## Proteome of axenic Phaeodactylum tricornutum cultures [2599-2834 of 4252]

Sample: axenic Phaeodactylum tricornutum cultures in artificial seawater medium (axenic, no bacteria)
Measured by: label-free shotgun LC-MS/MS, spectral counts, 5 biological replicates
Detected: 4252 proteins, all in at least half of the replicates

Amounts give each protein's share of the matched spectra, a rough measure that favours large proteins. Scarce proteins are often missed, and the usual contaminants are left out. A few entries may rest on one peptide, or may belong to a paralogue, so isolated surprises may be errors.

Phatr3_J54143.p1: 63 ppm; CULlin protein 3 {ECO:0000313 (CUL1_1): 60 ppm; Predicted protein {ECO:0000313 (Phatr3_J48966.p1): 60 ppm; Predicted protein {ECO:0000313 (Phatr3_draftJ1714.p1): 60 ppm; Predicted protein {ECO:0000313 (Phatr3_draftJ780.p1): 60 ppm; Phatr3_draftJ1828.p1: 60 ppm; Predicted protein {ECO:0000313 (Phatr3_J36770.p1): 60 ppm; Predicted protein {ECO:0000313 (Phatr3_J43136.p1): 60 ppm; Predicted protein {ECO:0000313 (Phatr3_J46406.p1): 60 ppm; Predicted protein {ECO:0000313 (Phatr3_J47494.p1): 60 ppm; Predicted protein {ECO:0000313 (Phatr3_J32733.p1): 60 ppm; Predicted protein {ECO:0000313 (Phatr3_J41220.p1): 60 ppm; Predicted protein {ECO:0000313 (Phatr3_J7349.p1): 60 ppm; Predicted protein {ECO:0000313 (Phatr3_EG02481.p1): 60 ppm; Predicted protein {ECO:0000313 (Phatr3_J48607.p1): 60 ppm; ribosomal protein S4 (mitochondrion) (ADY18515.1): 59 ppm; Photosystem I iron-sulfur center (psaC): 59 ppm.
Predicted protein {ECO:0000313 (Phatr3_J49386.p1): 59 ppm; Predicted protein {ECO:0000313 (Phatr3_J13233.p1): 59 ppm; Phatr3_J51407.p1: 59 ppm; Predicted protein {ECO:0000313 (Phatr3_J13834.p1): 59 ppm; Phatr3_EG00155.p1: 59 ppm; Predicted protein {ECO:0000313 (Phatr3_draftJ1691.p1): 59 ppm; Predicted protein {ECO:0000313 (Phatr3_J14345.p1): 59 ppm; Predicted protein {ECO:0000313 (Phatr3_J48058.p1): 59 ppm; Glutaredoxin {ECO:0000313 (GLRXM1): 59 ppm; S-phase kinase-associated protein {ECO:0000313 (SKP1_3): 59 ppm; Predicted protein {ECO:0000313 (Phatr3_J42843.p1): 59 ppm; Predicted protein {ECO:0000313 (Phatr3_J4227.p1): 59 ppm; Predicted protein {ECO:0000313 (Phatr3_J7073.p1): 59 ppm; Predicted protein {ECO:0000313 (Phatr3_J45650.p1): 59 ppm; Phatr3_EG01037.p1: 59 ppm; Predicted protein {ECO:0000313 (Phatr3_J39942.p1): 59 ppm; Predicted protein {ECO:0000313 (Phatr3_J42861.p1): 59 ppm.
Predicted protein {ECO:0000313 (Phatr3_J49580.p1): 59 ppm; Predicted protein {ECO:0000313 (Phatr3_J9806.p1): 59 ppm; Thioredoxin m {ECO:0000313 (TRX-M): 59 ppm; Phatr3_EG02111.p1: 59 ppm; Predicted protein {ECO:0000313 (Phatr3_J44748.p1): 59 ppm; Phatr3_J14688.p1: 59 ppm; Predicted protein {ECO:0000313 (Phatr3_J4700.p1): 59 ppm; Predicted protein {ECO:0000313 (Phatr3_J46122.p1): 59 ppm; Predicted protein {ECO:0000313 (Phatr3_J41238.p1): 59 ppm; Predicted protein {ECO:0000313 (Phatr3_J48258.p1): 59 ppm; Predicted protein {ECO:0000313 (Phatr3_J50435.p1): 59 ppm; Predicted protein {ECO:0000313 (Phatr3_J44679.p1): 59 ppm; Predicted protein {ECO:0000313 (Phatr3_J44024.p1): 59 ppm; Predicted protein {ECO:0000313 (Phatr3_J45223.p1): 59 ppm; Predicted protein {ECO:0000313 (Phatr3_J43205.p1): 59 ppm; Phatr3_EG00855.p1: 59 ppm; Predicted protein {ECO:0000313 (Phatr3_J51100.p1): 59 ppm.
Phatr3_EG01989.p1: 59 ppm; Predicted protein {ECO:0000313 (Phatr3_J15125.p1): 59 ppm; Predicted protein {ECO:0000313 (Phatr3_J34974.p1): 59 ppm; Phatr3_J16147.p1: 59 ppm; Predicted protein {ECO:0000313 (Phatr3_J44864.p1): 59 ppm; Predicted protein {ECO:0000313 (Phatr3_J34247.p1): 59 ppm; Predicted protein {ECO:0000313 (Phatr3_J48664.p1): 59 ppm; Predicted protein {ECO:0000313 (Phatr3_J36846.p1): 59 ppm; Phatr3_J13053.p1: 59 ppm; Predicted protein {ECO:0000313 (Phatr3_draftJ1731.p1): 59 ppm; Predicted protein {ECO:0000313 (Phatr3_J42746.p1): 59 ppm; Predicted protein {ECO:0000313 (Phatr3_J7358.p1): 59 ppm; Predicted protein {ECO:0000313 (Phatr3_J48917.p1): 59 ppm; Predicted protein {ECO:0000313 (Phatr3_J11403.p1): 59 ppm; Predicted protein {ECO:0000313 (Phatr3_J46440.p1): 59 ppm; Predicted protein {ECO:0000313 (Phatr3_J50511.p1): 59 ppm; Predicted protein {ECO:0000313 (Phatr3_J44202.p1): 59 ppm.
Predicted protein {ECO:0000313 (Phatr3_J49974.p1): 59 ppm; Predicted protein {ECO:0000313 (Phatr3_J50210.p1): 59 ppm; Predicted protein {ECO:0000313 (Phatr3_J5396.p1): 59 ppm; Predicted protein {ECO:0000313 (Phatr3_J47883.p1): 59 ppm; Phatr3_EG02032.p1: 59 ppm; Predicted protein {ECO:0000313 (Phatr3_draftJ1697.p1): 59 ppm; Phatr3_EG01803.p1: 59 ppm; Predicted protein {ECO:0000313 (Phatr3_J45453.p1): 59 ppm; Predicted protein {ECO:0000313 (Phatr3_J48482.p1): 59 ppm; Predicted protein {ECO:0000313 (Phatr3_J34902.p1): 55 ppm; Phatr3_J47072.p1: 55 ppm; Predicted protein {ECO:0000313 (Phatr3_J3211.p1): 55 ppm; Predicted protein {ECO:0000313 (Phatr3_J46562.p1): 55 ppm; Predicted protein {ECO:0000313 (Phatr3_J48112.p1): 55 ppm; Phatr3_J3351.p1: 55 ppm; Predicted protein {ECO:0000313 (Phatr3_J52684.p1): 55 ppm; Predicted protein {ECO:0000313 (Phatr3_EG02274.p1): 55 ppm.
Predicted protein {ECO:0000313 (Phatr3_J41094.p1): 55 ppm; Predicted protein {ECO:0000313 (Phatr3_J35510.p1): 55 ppm; Predicted protein {ECO:0000313 (Phatr3_J50289.p1): 55 ppm; Predicted protein {ECO:0000313 (Phatr3_J47019.p1): 55 ppm; Predicted protein {ECO:0000313 (Phatr3_J30092.p1): 55 ppm; Predicted protein {ECO:0000313 (Phatr3_J18927.p1): 55 ppm; Predicted protein {ECO:0000313 (Phatr3_J48747.p1): 55 ppm; Predicted protein {ECO:0000313 (Phatr3_J47966.p1): 55 ppm; Predicted protein {ECO:0000313 (Phatr3_J42547.p1): 55 ppm; 2-isopropylmalate synthase {ECO:0000313 (Phatr3_J38362.p1): 55 ppm; Peptidyl-prolyl cis-trans isomerase {ECO:0000256 (Phatr3_EG02556.p1): 55 ppm; Predicted protein {ECO:0000313 (Phatr3_J49409.p1): 55 ppm; Predicted protein {ECO:0000313 (Phatr3_J47270.p1): 55 ppm; Predicted protein {ECO:0000313 (Phatr3_J47571.p1): 55 ppm; Predicted protein {ECO:0000313 (Phatr3_J43299.p1): 55 ppm; Predicted protein {ECO:0000313 (Phatr3_J50195.p1): 55 ppm; Predicted protein {ECO:0000313 (Phatr3_J38165.p1): 55 ppm.
Predicted protein {ECO:0000313 (Phatr3_J50377.p1): 55 ppm; Predicted protein {ECO:0000313 (Phatr3_J37958.p1): 55 ppm; Predicted protein {ECO:0000313 (Phatr3_J46990.p1): 55 ppm; Peroxisomal 2,4-dienoyl-CoA reductase {ECO:0000313 (DER1): 55 ppm; Predicted protein {ECO:0000313 (Phatr3_J34859.p1): 55 ppm; Predicted protein {ECO:0000313 (Phatr3_J34275.p1): 55 ppm; Transaldolase {ECO:0000256 (TAL): 55 ppm; Two-pore calcium channel {ECO:0000313 (Phatr3_draftJ1654.p1): 55 ppm; Histone-like transcription factor {ECO:0000313 (Phatr3_J54067.p1): 55 ppm; Predicted protein {ECO:0000313 (Phatr3_J46277.p1): 55 ppm; Predicted protein {ECO:0000313 (Phatr3_J44370.p1): 55 ppm; Predicted protein {ECO:0000313 (Phatr3_J34799.p1): 55 ppm; Predicted protein {ECO:0000313 (Phatr3_J10925.p1): 55 ppm; Phatr3_EG01468.p1: 55 ppm; Predicted protein {ECO:0000313 (Phatr3_J42872.p1): 55 ppm; Predicted protein {ECO:0000313 (Phatr3_J50316.p1): 55 ppm; Predicted protein {ECO:0000313 (Phatr3_J46064.p1): 55 ppm.
Predicted protein {ECO:0000313 (Phatr3_J14356.p1): 55 ppm; Predicted protein {ECO:0000313 (Phatr3_J31436.p1): 55 ppm; Predicted protein {ECO:0000313 (Phatr3_J6732.p1): 55 ppm; Predicted protein {ECO:0000313 (Phatr3_J46400.p1): 55 ppm; Predicted protein {ECO:0000313 (Phatr3_J44122.p1): 55 ppm; Predicted protein {ECO:0000313 (Phatr3_J33720.p1): 55 ppm; Predicted protein {ECO:0000313 (Phatr3_J50456.p1): 55 ppm; Predicted protein {ECO:0000313 (Phatr3_J31991.p1): 55 ppm; Predicted protein {ECO:0000313 (Phatr3_J43222.p1): 55 ppm; Predicted protein {ECO:0000313 (Phatr3_J37078.p1): 55 ppm; Predicted protein {ECO:0000313 (Phatr3_J41518.p1): 55 ppm; Predicted protein {ECO:0000313 (Phatr3_J14787.p1): 55 ppm; Predicted protein {ECO:0000313 (Phatr3_J13261.p1): 55 ppm; Phatr3_EG00577.p1: 55 ppm; Predicted protein {ECO:0000313 (Phatr3_J49205.p1): 55 ppm; Predicted protein {ECO:0000313 (Phatr3_J45352.p1): 55 ppm; Predicted protein {ECO:0000313 (Phatr3_J43788.p1): 55 ppm.
Phatr3_J21198.p1: 55 ppm; Predicted protein {ECO:0000313 (Phatr3_J39807.p1): 55 ppm; Ubiquitin-conjugating enzyme 1 {ECO:0000313 (UBC1): 55 ppm; Predicted protein {ECO:0000313 (Phatr3_J18080.p1): 55 ppm; Sulfhydryl oxidase {ECO:0000256 (Phatr3_J13254.p1): 55 ppm; Predicted protein {ECO:0000313 (Phatr3_J44549.p1): 55 ppm; Predicted protein {ECO:0000313 (Phatr3_J39093.p1): 55 ppm; Predicted protein {ECO:0000313 (Phatr3_J45364.p1): 55 ppm; ribosomal protein S7 (mitochondrion) (ADY18518.1): 55 ppm; Predicted protein {ECO:0000313 (Phatr3_J16125.p1): 55 ppm; Predicted protein {ECO:0000313 (Phatr3_J42904.p1): 55 ppm; Predicted protein {ECO:0000313 (Phatr3_J35063.p1): 55 ppm; Predicted protein {ECO:0000313 (Phatr3_J45287.p1): 55 ppm; Predicted protein {ECO:0000313 (RPL14): 55 ppm; Predicted protein {ECO:0000313 (Phatr3_J38110.p1): 55 ppm; Predicted protein {ECO:0000313 (Phatr3_EG02311.p1): 55 ppm; Predicted protein {ECO:0000313 (Phatr3_J42274.p1): 55 ppm.
Predicted protein {ECO:0000313 (Phatr3_J15281.p1): 55 ppm; Predicted protein {ECO:0000313 (Phatr3_J49185.p1): 55 ppm; Predicted protein {ECO:0000313 (Phatr3_J50559.p1): 55 ppm; Predicted protein {ECO:0000313 (Phatr3_J48086.p1): 55 ppm; Predicted protein {ECO:0000313 (Phatr3_J12759.p1): 55 ppm; Predicted protein {ECO:0000313 (CUPD): 55 ppm; Ga0206392_1999 acetyl-coenzyme A synthetase [uncultured Rhodobacteriaceae sp. PT6CLA] (2746669747): 55 ppm; Predicted protein {ECO:0000313 (Phatr3_J18323.p1): 55 ppm; Predicted protein {ECO:0000313 (Phatr3_J7107.p1): 55 ppm; Predicted protein {ECO:0000313 (Phatr3_J35644.p1): 55 ppm; Predicted protein {ECO:0000313 (Phatr3_J47986.p1): 55 ppm; Predicted protein {ECO:0000313 (Phatr3_J12807.p1): 55 ppm; Predicted protein {ECO:0000313 (Phatr3_J45746.p1): 55 ppm; Predicted protein {ECO:0000313 (Phatr3_J45715.p1): 54 ppm; Predicted protein {ECO:0000313 (Phatr3_J33116.p1): 54 ppm; Predicted protein {ECO:0000313 (Phatr3_J10293.p1): 54 ppm; Predicted protein {ECO:0000313 (Phatr3_J33060.p1): 54 ppm.
Predicted protein {ECO:0000313 (Phatr3_J46328.p1): 54 ppm; Predicted protein {ECO:0000313 (Phatr3_J43280.p1): 54 ppm; ribosomal protein L2 (mitochondrion) (ADY18524.1): 54 ppm; UDP-N-acetylglucosamine--peptide N-acetylglucosaminyltransferase {ECO:0000313 (Phatr3_J44040.p1): 54 ppm; Predicted protein {ECO:0000313 (Phatr3_J50156.p1): 54 ppm; Predicted protein {ECO:0000313 (Phatr3_J13158.p1): 54 ppm; Predicted protein {ECO:0000313 (Phatr3_J46924.p1): 54 ppm; Selenocysteine lyase {ECO:0000313 (CSDB): 54 ppm; Predicted protein {ECO:0000313 (PTBZIP8): 54 ppm; Predicted protein {ECO:0000313 (Phatr3_EG02601.p1): 54 ppm; Predicted protein {ECO:0000313 (Phatr3_J14849.p1): 54 ppm; Phatr3_EG00850.p1: 54 ppm; Predicted protein {ECO:0000313 (Phatr3_J33675.p1): 54 ppm; Predicted protein {ECO:0000313 (Phatr3_J46418.p1): 54 ppm; Predicted protein {ECO:0000313 (Phatr3_J5780.p1): 54 ppm; Predicted protein {ECO:0000313 (Phatr3_EG02615.p1): 54 ppm; Predicted protein {ECO:0000313 (Phatr3_J14366.p1): 54 ppm.
Predicted protein {ECO:0000313 (Phatr3_J50029.p1): 54 ppm; Predicted protein {ECO:0000313 (Phatr3_J48464.p1): 54 ppm; Predicted protein {ECO:0000313 (Phatr3_J44703.p1): 54 ppm; Predicted protein {ECO:0000313 (Phatr3_J40435.p1): 54 ppm; Predicted protein {ECO:0000313 (Phatr3_J43271.p1): 54 ppm; Predicted protein {ECO:0000313 (Phatr3_J10362.p1): 54 ppm; Predicted protein {ECO:0000313 (Phatr3_J42432.p1): 54 ppm; Predicted protein {ECO:0000313 (Phatr3_J42605.p1): 54 ppm; Predicted protein {ECO:0000313 (Phatr3_J21073.p1): 54 ppm; Phatr3_EG01204.p1: 54 ppm; Predicted protein {ECO:0000313 (Phatr3_J49189.p1): 54 ppm; Predicted protein {ECO:0000313 (Phatr3_J37201.p1): 54 ppm; Predicted protein {ECO:0000313 (Phatr3_J42428.p1): 54 ppm; Predicted protein {ECO:0000313 (Phatr3_J36662.p1): 54 ppm; Predicted protein {ECO:0000313 (Phatr3_J43434.p1): 54 ppm; Predicted protein {ECO:0000313 (Phatr3_J49956.p1): 54 ppm; Phatr3_J43746.p1: 54 ppm.
Phatr3_EG02433.p1: 54 ppm; Phatr3_J18693.p1: 51 ppm; Phosphoglycolate phosphatase {ECO:0000313 (PGP_2): 51 ppm; Phatr3_EG01039.p1: 50 ppm; Predicted protein {ECO:0000313 (Phatr3_J47280.p1): 50 ppm; Predicted protein {ECO:0000313 (Phatr3_J49668.p1): 50 ppm; Phatr3_J28818.p1: 50 ppm; Phatr3_EG00684.p1: 50 ppm; Phatr3_EG01992.p1: 50 ppm; Phatr3_J13093.p1: 50 ppm; Predicted protein {ECO:0000313 (Phatr3_J31866.p1): 50 ppm; Phatr3_EG00560.p1: 50 ppm; Predicted protein {ECO:0000313 (Phatr3_J32841.p1): 50 ppm; Predicted protein {ECO:0000313 (Phatr3_J47367.p1): 50 ppm; Predicted protein {ECO:0000313 (Phatr3_J48857.p1): 50 ppm; Predicted protein {ECO:0000313 (Phatr3_J49545.p1): 50 ppm; Large ribosomal subunit protein uL16c (rpl16): 50 ppm.
Predicted protein {ECO:0000313 (Phatr3_J38283.p1): 50 ppm; Predicted protein {ECO:0000313 (Phatr3_J47531.p1): 50 ppm; Serine/threonine-protein phosphatase {ECO:0000256 (Phatr3_J22247.p1): 50 ppm; COP9 SigNalosome subunit 3 {ECO:0000313 (CSN3): 50 ppm; Predicted protein {ECO:0000313 (Phatr3_J45565.p1): 50 ppm; Predicted protein {ECO:0000313 (Phatr3_J48426.p1): 50 ppm; Phatr3_EG00494.p1: 50 ppm; Predicted protein {ECO:0000313 (Phatr3_J48173.p1): 50 ppm; Glycerol-3-phosphate dehydrogenase {ECO:0000256 (Phatr3_J1129.p1): 50 ppm; Phatr3_J46317.p1: 50 ppm; Predicted protein {ECO:0000313 (Phatr3_J36566.p1): 50 ppm; Predicted protein {ECO:0000313 (Phatr3_J44398.p1): 50 ppm; Predicted protein {ECO:0000313 (Phatr3_draftJ1693.p1): 50 ppm; Predicted protein {ECO:0000313 (Phatr3_J46797.p1): 50 ppm; COP9 SigNalosome subunit 1 {ECO:0000313 (CSN1): 50 ppm.